== Mus musculus Tmed5 (Transmembrane emp24 domain-containing protein 5) (entries 1 to 165 of 330) ==

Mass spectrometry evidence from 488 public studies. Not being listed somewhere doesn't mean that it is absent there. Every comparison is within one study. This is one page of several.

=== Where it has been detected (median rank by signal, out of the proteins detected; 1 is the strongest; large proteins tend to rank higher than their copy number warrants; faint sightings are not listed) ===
  hepatoma cells; no. 460 of 8600 (1 study)
  γδT17 cells; no. 510 of 6100 (1 study)
  circle of Willis; no. 430 of 4000 (1 study)
  RAW264.7 cells (Mus musculus with Streptococcus suis); no. 380 of 2800 (1 study)
  pancreatic islets; no. 590 of 5900 (5 studies, 170 to 1600)
  gonadal white adipocytes; no. 680 of 7600 (1 study)
  spinal cord macrophages; no. 720 of 8400 (1 study)
  bone marrow inflammatory monocytes; no. 710 of 6700 (1 study)
  tenocytes; no. 690 of 6200 (1 study)
  BMA3.1A7 cells; no. 660 of 5500 (1 study)
  J774A.1 cells; no. 700 of 5900 (1 study)
  nucleus pulposus; no. 600 of 4300 (1 study)
  macrophages; no. 730 of 5500 (2 studies, 630 to 830)
  mast cells; no. 800 of 6600 (1 study)
  intestinal crypt (Paneth cell-enriched); no. 320 of 1000 (1 study)
  liver-recruited macrophages; no. 720 of 4600 (1 study)
  thoracic aorta; no. 940 of 7900 (1 study)
  splenic red pulp macrophages; no. 850 of 6400 (1 study)
  adipose tissue; no. 880 of 6500 (1 study)
  IMG microglial cells; no. 970 of 7700 (2 studies, 910 to 1000)
  hematopoietic progenitor cells; no. 920 of 6600 (1 study)
  femur; no. 930 of 6200 (1 study)
  RAW264.7 cells; no. 820 of 4900 (5 studies, 590 to 1400)
  gonadal white adipose tissue; no. 390 of 1000 (1 study)
  Hoxb8-derived neutrophils; no. 760 of 3900 (1 study)
  peritoneal macrophages; no. 1000 of 6800 (1 study)
  calvaria; no. 850 of 4600 (1 study)
  immortalized bone marrow-derived macrophages; no. 960 of 5700 (2 studies, 710 to 1200)
  intestinal epithelial cells; no. 1100 of 7300 (1 study)
  Hepa 1-6 cells; no. 1000 of 6100 (2 studies, 950 to 1100)
  calvarial osteoblasts; no. 910 of 4800 (1 study)
  paw skin; no. 1100 of 6900 (2 studies, 950 to 1200)
  pelvis; no. 1000 of 6100 (1 study)
  C2C12 cells; no. 1000 of 6100 (2 studies, 740 to 1300)
  forearm bone; no. 1100 of 6400 (1 study)
  cecal submucosal edema; no. 620 of 2100 (1 study)
  pancreatic cancer cells; no. 1200 of 7100 (1 study)
  Hoxb8-derived macrophages; no. 1000 of 5100 (2 studies, 460 to 1500)
  hepatocytes; no. 880 of 3900 (5 studies, 500 to 2800)
  gonadal adipose tissue; no. 1100 of 6400 (1 study)
  morula; no. 940 of 4300 (2 studies, 920 to 950)
  subcutaneous white adipose tissue; no. 1100 of 6100 (3 studies, 940 to 1400)
  stomach; no. 1300 of 7700 (3 studies, 1300 to 2000)
  brown adipose tissue; no. 1000 of 4600 (9 studies, middle half 800 to 1200)
  C2C12 myotubes; no. 930 of 3700 (4 studies, 670 to 1400)
  Hoxb8 progenitor cells; no. 1100 of 4800 (1 study)
  pancreas; no. 1300 of 7400 (2 studies, 1300 to 1400)
  bone marrow-derived dendritic cells (Mus musculus with Murine coronavirus); no. 800 of 2600 (1 study)
  bone marrow-derived dendritic cells; no. 860 of 2900 (2 studies, 650 to 1100)
  CD8+ T cells; no. 1300 of 6500 (14 studies, middle half 980 to 1900)
  MEF cells; no. 1200 of 5100 (1 study)
  leukemia stem cells; no. 1300 of 6100 (2 studies, 730 to 1800)
  late 2-cell embryo; no. 1200 of 5200 (2 studies)
  peritoneal exudate cells; no. 1100 of 4700 (1 study)
  blastocyst; no. 1200 of 5200 (2 studies, 1000 to 1400)
  pulmonary artery smooth muscle cells; no. 800 of 2200 (1 study)
  Paneth cells (Mus musculus with Salmonella enterica); no. 1200 of 4600 (1 study)
  cultured microglia; no. 1500 of 7000 (1 study)
  lung fibroblasts; no. 1500 of 7100 (1 study)
  intestinal organoids; no. 1300 of 5300 (2 studies, 480 to 2100)
  microglia; no. 1400 of 6000 (9 studies, middle half 1300 to 1700)
  MutuDC cells; no. 1500 of 6400 (1 study)
  bone marrow-derived macrophages; no. 1300 of 5100 (11 studies, middle half 840 to 1700)
  colon; no. 1500 of 6100 (6 studies, 260 to 3300)
  peritoneal mast cells; no. 1300 of 4700 (1 study)
  bEnd.3 cells; no. 1400 of 5300 (2 studies, 900 to 1800)
  8-cell embryo; no. 1200 of 3900 (2 studies, 930 to 1400)
  MIN6 cells; no. 1400 of 5600 (2 studies, 870 to 1900)
  Paneth cells; no. 1300 of 4600 (1 study)
  T-cell blasts; no. 1200 of 4100 (1 study)
  GT1-7 cells; no. 1200 of 3700 (1 study)
  N9 microglia; no. 1500 of 6300 (1 study)
  small intestine epithelium; no. 1300 of 4200 (2 studies, 1200 to 1300)
  3T3-L1 adipocytes; no. 910 of 2200 (1 study)
  cytotoxic T cells; no. 1600 of 6600 (5 studies, 1200 to 3100)
  intestinal villus; no. 620 of 1000 (1 study)
  cortical GFP-negative cells; no. 1200 of 3900 (2 studies, 1100 to 1400)
  inhibitory forebrain neurons; no. 1200 of 3800 (1 study)
  astrocytes; no. 1600 of 6800 (2 studies, 780 to 2500)
  preosteoclasts; no. 1500 of 5600 (1 study)
  epididymal white adipose tissue; no. 1500 of 5500 (4 studies, 760 to 2100)
  small cell lung cancer cells; no. 1500 of 5700 (1 study)
  bone marrow; no. 1700 of 7600 (2 studies, 1500 to 2000)
  kidney glomerulus; no. 1900 of 8800 (1 study)
  Neuro-2a cells; no. 1700 of 7200 (2 studies, 1500 to 1900)
  primary hepatocytes; no. 1400 of 4900 (2 studies, 450 to 2400)
  embryonic fibroblasts; no. 1500 of 5500 (23 studies, middle half 1100 to 2000)
  spleen; no. 1800 of 7500 (9 studies, middle half 1500 to 2100)
  natural killer cells; no. 1400 of 4600 (2 studies, 460 to 2300)
  subcutaneous adipose tissue; no. 1600 of 6200 (2 studies, 1100 to 2100)
  liver sinusoidal endothelial cells; no. 1700 of 6500 (1 study)
  liver; no. 1500 of 5100 (77 studies, middle half 1100 to 1900)
  BV-2 cells; no. 1600 of 6000 (5 studies, 1300 to 2300)
  CD4+ T cells; no. 1700 of 6600 (8 studies, middle half 1300 to 2400)
  Th17 cells; no. 1500 of 4600 (2 studies, 1400 to 1500)
  lung; no. 1700 of 6300 (13 studies, middle half 1200 to 3000)
  soleus muscle; no. 1500 of 4900 (4 studies, 1500 to 1700)
  skeletal muscle fibers; no. 960 of 1800 (1 study)
  submandibular gland; no. 1400 of 3900 (1 study)
  cortex; no. 1800 of 6700 (1 study)
  gastrocnemius muscle; no. 1400 of 4100 (3 studies, 1000 to 1600)
  activated B cells; no. 2000 of 7800 (2 studies, 1800 to 2100)
  activated T cells; no. 1100 of 2300 (1 study)
  fetal liver HSPCs; no. 1400 of 3800 (1 study)
  intestine; no. 2000 of 7800 (2 studies, 1800 to 2300)
  skin fibroblasts; no. 1700 of 5400 (1 study)
  marginal zone B cells; no. 1600 of 4900 (1 study)
  splenic marginal zone B cells; no. 1600 of 4900 (1 study)
  LM3 cells; no. 1800 of 5800 (1 study)
  Th2 cells; no. 2000 of 7200 (2 studies, 1300 to 2700)
  AML cells; no. 1800 of 5600 (1 study)
  colon epithelium (Mus musculus with Citrobacter rodentium); no. 1900 of 6300 (1 study)
  visceral adipose tissue; no. 1900 of 6300 (2 studies, 1300 to 2500)
  CLU177 cells; no. 1500 of 4100 (1 study)
  granulosa cells; no. 1400 of 3200 (1 study)
  prostate; no. 1400 of 3100 (2 studies, 1200 to 1500)
  aorta; no. 1600 of 4400 (3 studies, 1400 to 2900)
  pericytes; no. 1700 of 5000 (1 study)
  AML12 cells; no. 1900 of 5800 (2 studies, 1400 to 2400)
  monocytic MDSCs; no. 1100 of 1900 (1 study)
  dorsal root ganglion; no. 2300 of 8800 (2 studies, 2100 to 2600)
  type II pneumocytes; no. 1000 of 1600 (1 study)
  skeletal muscle; no. 1600 of 3800 (9 studies, middle half 1300 to 1800)
  gastric epithelial cells; no. 1700 of 4400 (1 study)
  brain endothelial cells; no. 1700 of 4300 (5 studies, 1100 to 2200)
  alveolar macrophages; no. 1600 of 4000 (1 study)
  thymus; no. 2300 of 7800 (3 studies, 2100 to 2300)
  sublingual gland; no. 1600 of 3900 (1 study)
  NIH-3T3 cells; no. 1700 of 4600 (6 studies, 940 to 2800)
  tibialis anterior muscle; no. 1400 of 3000 (1 study)
  podocytes; no. 1900 of 5500 (2 studies, 1700 to 2000)
  colon epithelial cells; no. 1800 of 4700 (5 studies, 1400 to 2600)
  back skin dermis; no. 1100 of 1900 (1 study)
  reprogrammed hepatocytes; no. 1600 of 3800 (1 study)
  sciatic nerve; no. 2200 of 7000 (3 studies, 1700 to 2500)
  activated CD4+ T cells; no. 1800 of 4600 (2 studies, 1500 to 2100)
  spleen B cells; no. 2000 of 5900 (2 studies, 1500 to 2600)
  large intestine; no. 2300 of 7300 (1 study)
  quadriceps muscle; no. 1800 of 4700 (2 studies, 1600 to 2100)
  lung tumor; no. 2000 of 5500 (1 study)
  right ventricle; no. 1900 of 4800 (2 studies, 1700 to 2000)
  ovary; no. 2200 of 6900 (2 studies, 2100 to 2300)
  cardiomyocytes; no. 2100 of 5800 (2 studies, 1200 to 3000)
  Ba/F3 cells; no. 1900 of 4900 (3 studies, 1900 to 2600)
  late 1-cell embryo; no. 2000 of 5200 (2 studies, 1900 to 2100)
  pre-B cells; no. 1600 of 3100 (1 study)
  bone marrow neutrophils; no. 1800 of 4100 (2 studies, 810 to 2800)
  ileum; no. 2200 of 6100 (1 study)
  skin; no. 1500 of 2700 (3 studies, 800 to 1700)
  cortical thymic epithelial cells; no. 1500 of 2900 (1 study)
  distal colon; no. 2200 of 6000 (1 study)
  left ventricle; no. 2000 of 4800 (3 studies, 1700 to 2000)
  ear dermis; no. 1300 of 2000 (1 study)
  sperm; no. 1900 of 4600 (2 studies, 1900 to 2000)
  proximal colon; no. 2200 of 5900 (1 study)
  mIMCD3 cells; no. 2100 of 5400 (1 study)
  abscess interface (Mus musculus with Staphylococcus aureus); no. 1400 of 2200 (1 study)
  EpH4 cells; no. 1200 of 1800 (1 study)
  glomeruli; no. 2900 of 9700 (1 study)
  triceps brachii muscle; no. 1300 of 2000 (1 study)
  small intestine; no. 2300 of 6000 (2 studies, 2300 to 2400)
  forebrain excitatory neurons; no. 2100 of 4700 (1 study)
  superior mesenteric artery; no. 1500 of 2400 (1 study)
  MII oocytes; no. 2300 of 5200 (2 studies, 1900 to 2600)
  jejunum; no. 2300 of 5400 (3 studies, 1700 to 3800)